**Klebsiella variicola strain 04153260899A proteome in human serum versus RPMI 1640 medium**

A bloodstream isolate of Klebsiella variicola, a member of the K. pneumoniae species complex, was grown overnight in Luria broth. It was then resuspended in pooled human serum or in RPMI 1640 medium and shaken at 37 °C, after which whole-cell proteomes were compared by label-free SWATH mass spectrometry. Serum exposure is meant to mimic the bloodstream environment in sepsis.

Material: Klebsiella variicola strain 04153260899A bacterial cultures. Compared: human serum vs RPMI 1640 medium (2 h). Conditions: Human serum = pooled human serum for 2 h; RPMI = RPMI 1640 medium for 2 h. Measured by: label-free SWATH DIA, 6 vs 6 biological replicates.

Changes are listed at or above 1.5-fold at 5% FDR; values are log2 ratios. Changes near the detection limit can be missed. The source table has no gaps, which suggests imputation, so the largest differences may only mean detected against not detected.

Of 1150 proteins compared, 65 were higher and 50 lower in “Human serum” than in “RPMI”.

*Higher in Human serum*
propanediol utilization microcompartment protein PduA (pduJ) [B5XUS8]: +6.5, 6/6 agree, q=5e-08; propanediol utilization microcompartment protein PduA (pduA) [B5XUT5]: +5.3, 6/6 agree, q=3e-07; propanediol dehydratase small subunit PduE (pduE) [B5XUT1]: +4.7, 6/6 agree, q=2e-08; BMC domain-containing protein (pduK) [B5XUS7]: +3.8, 6/6 agree, q=0.002; propanediol dehydratase medium subunit PduD (pduD) [B5XUT2]: +3.6, 6/6 agree, q=5e-07; arginine ABC transporter substrate-binding protein (artJ) [B5XYM4]: +3.4, 6/6 agree, q=5e-07; Fructose-6-phosphate aldolase (fsa) [B5XZ23]: +3.3, 6/6 agree, q=3e-05; cobalt-factor II C(20)-methyltransferase (cobI) [B5XUV0]: +3.2, 6/6 agree, q=0.008; CoA-acylating propionaldehyde dehydrogenase PduP (pduP) [B5XUS2]: +3.2, 6/6 agree, q=6e-05; formate C-acetyltransferase/glycerol dehydratase family glycyl radical enzyme (KPK_3709) [B5XYR3]: +3.0, 6/6 agree, q=1e-05; inosose isomerase (KPK_4998) [B5Y2T3]: +2.8, 6/6 agree, q=0.001; 6-phospho-alpha-glucosidase (aglB_1) [B5XT65]: +2.8, 6/6 agree, q=0.004; Inositol 2-dehydrogenase (iolG) [B5Y2S5]: +2.8, 6/6 agree, q=6e-05; propanediol dehydratase large subunit PduC (pduC) [B5XUT3]: +2.7, 6/6 agree, q=0.0003; glycerol dehydrogenase (gldA) [B5XZ24]: +2.7, 6/6 agree, q=0.0002; ethanolamine utilization microcompartment protein EutM (eutM) [B5XVP9]: +2.7, 6/6 agree, q=0.005; Inosose dehydratase (iolE) [B5Y2S3]: +2.6, 6/6 agree, q=0.002; cold shock-like protein CspD (cspD) [B5XYB3]: +2.4, 6/6 agree, q=0.006; precorrin-3B C(17)-methyltransferase (cobJ) [B5XUU7]: +2.4, 5/6 agree, q=0.009; cobalt-precorrin-8 methylmutase (cobH) [B5XUU1]: +2.4, 6/6 agree, q=0.0005; L-fucose isomerase (fucI) [B5XUY5]: +2.4, 6/6 agree, q=0.002; Rpn family recombination-promoting nuclease/putative transposase (KPK_5359) [B5XYJ6]: +2.4, 6/6 agree, q=0.006; propanediol utilization microcompartment protein PduB (pduB) [B5XUT4]: +2.4, 6/6 agree, q=8e-06; 5-dehydro-2-deoxygluconokinase (KPK_4994) [B5Y2S9]: +2.3, 6/6 agree, q=0.0004; cystine ABC transporter substrate-binding protein (KPK_1863) [B5XPW2]: +2.2, 6/6 agree, q=8e-05; sirohydrochlorin cobaltochelatase (cbiK) [B5XUU9]: +2.1, 6/6 agree, q=0.009.
aspartate aminotransferase family protein (argD) [B5XN67]: +2.1, 6/6 agree, q=0.01; Gfo/Idh/MocA family oxidoreductase (KPK_4303) [B5Y0W2]: +2.0, 6/6 agree, q=8e-05; cobalt-precorrin-4 methyltransferase (cobM) [B5XUU5]: +1.9, 6/6 agree, q=0.008; N-acetylmuramic acid 6-phosphate etherase (KPK_2903) [B5XRA6]: +1.9, 5/6 agree, q=0.02; diol dehydratase reactivase subunit alpha (pduG) [B5XUT0]: +1.9, 6/6 agree, q=0.01; cell envelope integrity protein CreD (creD) [B5Y259]: +1.8, 6/6 agree, q=0.01; DNA gyrase inhibitor (sbmC) [B5XPH8]: +1.8, 6/6 agree, q=0.002; maltose/maltodextrin ABC transporter substrate-binding protein MalE (malE) [B5XXZ7]: +1.7, 6/6 agree, q=0.001; phosphate propanoyltransferase (pduL) [B5XUS6]: +1.6, 6/6 agree, q=0.02; 3D-(3,5/4)-trihydroxycyclohexane-1,2-dione acylhydrolase (decyclizing) (KPK_4991) [B5Y2S6]: +1.6, 6/6 agree, q=0.008; formate dehydrogenase subunit beta (fdoH) [B5XZH7]: +1.6, 6/6 agree, q=0.003; aldehyde dehydrogenase (olgA) [B5XVF5]: +1.6, 6/6 agree, q=0.005; sugar phosphate isomerase/epimerase (iolH) [B5Y2S4]: +1.6, 6/6 agree, q=0.009; spermidine/putrescine ABC transporter substrate-binding protein PotD (potD) [B5XSP6]: +1.5, 6/6 agree, q=0.01; glycerol-3-phosphate transporter (glpT) [B5XNY7]: +1.4, 6/6 agree, q=0.03; MetQ/NlpA family lipoprotein (metQ) [B5Y1H4]: +1.4, 6/6 agree, q=0.009; ribosome hibernation promoting factor (yfiA) [B5XST8]: +1.3, 5/6 agree, q=0.05; glycoside hydrolase (KPK_5555) [B5XZN5]: +1.3, 6/6 agree, q=0.005; Argininosuccinate lyase (argH) [B5XZ16]: +1.2, 6/6 agree, q=0.001; phosphate ABC transporter substrate-binding protein PstS (pstS) [B5XZM9]: +1.1, 6/6 agree, q=0.006; ribosome-associated translation inhibitor RaiA (KPK_1202) [B5XVL7]: +1.1, 6/6 agree, q=0.0004; lipid asymmetry maintenance ABC transporter permease subunit MlaE (KPK_0517) [B5XSU7]: +1.0, 6/6 agree, q=0.05; Acetylglutamate kinase (argB) [B5XZ17]: +1.0, 6/6 agree, q=0.04; zinc ribbon-containing protein (KPK_3898) [B5XZR1]: +1.0, 6/6 agree, q=0.01; phospholipid-binding protein MlaC (ttg2D) [B5XSU9]: +1.0, 6/6 agree, q=0.009; CoA-acylating methylmalonate-semialdehyde dehydrogenase (mmsA) [B5Y2T2]: +1.0, 6/6 agree, q=0.05.
MmcQ/YjbR family DNA-binding protein (KPK_5231) [B5XXX5]: +0.9, 6/6 agree, q=0.03; thiamine-phosphate kinase (thiL) [B5Y0X4]: +0.9, 6/6 agree, q=0.05; Peptidyl-tRNA hydrolase (pth) [B5XW43]: +0.8, 6/6 agree, q=0.02; peptidylprolyl isomerase A (ppiA) [B5XN63]: +0.8, 6/6 agree, q=0.04; Pole-localizer protein TmaR (tmaR) [B5XPI0]: +0.8, 6/6 agree, q=0.01; ribonucleoside-diphosphate reductase subunit alpha (nrdA) [B5XNZ2]: +0.7, 6/6 agree, q=0.05; Argininosuccinate synthase (argG) [B5XSX1]: +0.7, 6/6 agree, q=0.001; isovaleryl-CoA dehydrogenase (KPK_5086) [B5Y321]: +0.7, 5/6 agree, q=0.03; arabinose ABC transporter substrate-binding protein (araF) [B5XPY4]: +0.7, 6/6 agree, q=0.01; arginine ABC transporter ATP-binding protein ArtP (artP) [B5XYM0]: +0.7, 6/6 agree, q=0.02; arginine ABC transporter substrate-binding protein (artI) [B5XYM1]: +0.7, 6/6 agree, q=0.02; HlyD family efflux transporter periplasmic adaptor subunit (KPK_4892) [B5Y2I6]: +0.6, 6/6 agree, q=0.008; PTS mannitol transporter subunit IICBA (mtlA) [B5XMV7]: +0.6, 6/6 agree, q=0.03.

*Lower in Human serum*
putative selenium delivery protein YdfZ (KPK_2951) [B5XRF3]: -3.8, 6/6 agree, q=4e-05; Iron-sulfur cluster repair protein YtfE (ytfE) [B5Y301]: -3.4, 6/6 agree, q=0.0005; DUF1883 domain-containing protein (KPK_2078) [B5XW60]: -3.0, 6/6 agree, q=0.002; Hydroxylamine reductase (hcp) [B5XYB9]: -2.0, 5/6 agree, q=0.03; PLP-dependent cysteine synthase family protein (cds1) [B5Y0T2]: -2.0, 6/6 agree, q=0.002; phosphoribosylamine--glycine ligase (purD) [B5XYD3]: -2.0, 5/6 agree, q=0.05; Bifunctional purine biosynthesis protein PurH (purH) [B5XYD2]: -1.9, 6/6 agree, q=0.002; nitrite reductase large subunit (nirB) [B5XN59]: -1.8, 6/6 agree, q=0.006; Ketol-acid reductoisomerase (NADP(+)) (ilvC) [B5XYZ8]: -1.8, 6/6 agree, q=4e-06; 5-(carboxyamino)imidazole ribonucleotide mutase (purE) [B5Y0L0]: -1.7, 6/6 agree, q=0.008; threonine synthase (thrC) [B5Y253]: -1.6, 6/6 agree, q=0.0002.
lipopolysaccharide ABC transporter substrate-binding protein LptA (lptA) [B5XSU1]: -1.6, 6/6 agree, q=0.002; outer membrane protein OmpX (ompX) [B5XYT0]: -1.6, 6/6 agree, q=0.01; amidophosphoribosyltransferase (purF) [B5XNS5]: -1.6, 6/6 agree, q=8e-05; Formate-dependent phosphoribosylglycinamide formyltransferase (purT) [B5XQ21]: -1.5, 5/6 agree, q=0.05; 2,3-bisphosphoglycerate-independent phosphoglycerate mutase (gpmI) [B5XTI8]: -1.4, 6/6 agree, q=0.001; Phosphoribosylformylglycinamidine cyclo-ligase (purM) [B5XNQ0]: -1.4, 6/6 agree, q=0.001; Phosphoribosylaminoimidazole-succinocarboxamide synthase (purC) [B5XVM9]: -1.4, 6/6 agree, q=0.0002; nitrate reductase subunit beta (narH) [B5XW77]: -1.3, 5/6 agree, q=0.05; 3-isopropylmalate dehydratase large subunit (leuC) [B5Y1W4]: -1.2, 6/6 agree, q=0.0006; two-component system response regulator NarL (narL) [B5XW72]: -1.2, 6/6 agree, q=0.002; bifunctional aspartate kinase/homoserine dehydrogenase I (thrA) [B5Y255]: -1.2, 5/6 agree, q=0.05.
acetolactate synthase 3 large subunit (ilvI) [B5Y1V9]: -1.2, 5/6 agree, q=0.04; ferrous iron transporter A (feoA) [B5XTS8]: -1.2, 6/6 agree, q=0.01; aspartate carbamoyltransferase regulatory subunit (pyrI) [B5Y2U7]: -1.1, 6/6 agree, q=0.005; nitrate reductase subunit alpha (narG) [B5XW76]: -1.1, 6/6 agree, q=0.001; YciI family protein (KPK_2123) [B5XQB2]: -1.1, 6/6 agree, q=0.04; ferritin-like domain-containing protein (KPK_3341) [B5XSG6]: -1.0, 6/6 agree, q=0.01; glutamate synthase large subunit (gltB) [B5XSS7]: -1.0, 5/6 agree, q=0.04; S-adenosylmethionine synthase (metK) [B5XUA8]: -1.0, 6/6 agree, q=0.0002; type I methionyl aminopeptidase (map_1) [B5Y1K3]: -1.0, 6/6 agree, q=0.003; Dihydroxy-acid dehydratase (ilvD) [B5XZ01]: -1.0, 6/6 agree, q=0.008; glutamate--ammonia ligase (glnA) [B5XZI8]: -1.0, 6/6 agree, q=0.0004.
bacterioferritin (bfr) [B5XN90]: -1.0, 6/6 agree, q=0.04; dTDP-glucose 4,6-dehydratase (rfbB) [B5XYY2]: -1.0, 6/6 agree, q=0.02; DUF406 family protein (KPK_1414) [B5XVW0]: -1.0, 6/6 agree, q=0.02; Serine hydroxymethyltransferase (glyA) [B5XNI6]: -0.9, 6/6 agree, q=0.006; Nucleoid-associated protein KPK_4227 (KPK_4227) [B5Y0N6]: -0.9, 6/6 agree, q=0.02; phosphocarrier protein Hpr (pstH) [B5XVS9]: -0.9, 6/6 agree, q=0.04; outer membrane protein OmpW (ompW) [B5XT13]: -0.9, 6/6 agree, q=0.05; glucose-1-phosphate thymidylyltransferase (rfbA) [B5XYY1]: -0.9, 6/6 agree, q=0.008; formate C-acetyltransferase (pflB) [B5XY92]: -0.8, 6/6 agree, q=0.006; iron uptake system protein EfeO (KPK_3511) [B5XXM1]: -0.8, 6/6 agree, q=0.04; Uracil phosphoribosyltransferase (upp) [B5XNQ4]: -0.8, 6/6 agree, q=0.01.
branched-chain amino acid transaminase (ilvE) [B5XZ02]: -0.8, 6/6 agree, q=0.005; triose-phosphate isomerase (tpiA) [B5XTE0]: -0.7, 6/6 agree, q=0.01; acetate kinase (ackA) [B5XNU3]: -0.7, 6/6 agree, q=0.008; ferritin-like domain-containing protein (KPK_3340) [B5XSG5]: -0.7, 6/6 agree, q=0.04; ATP-dependent dethiobiotin synthetase BioD (bioD) [B5XR83]: -0.6, 6/6 agree, q=0.04; recombinase (parM) [B5Y390]: -0.6, 6/6 agree, q=0.02.

Serum raises the proteins of the propanediol-utilization microcompartment, cobalamin synthesis and myo-inositol catabolism (IolG, IolE). It lowers nitrate and nitrite reductase subunits and the nitrosative-stress proteins Hcp and YtfE, consistent with the nitrate in RPMI 1640. Several de novo purine synthesis enzymes are also lower in serum.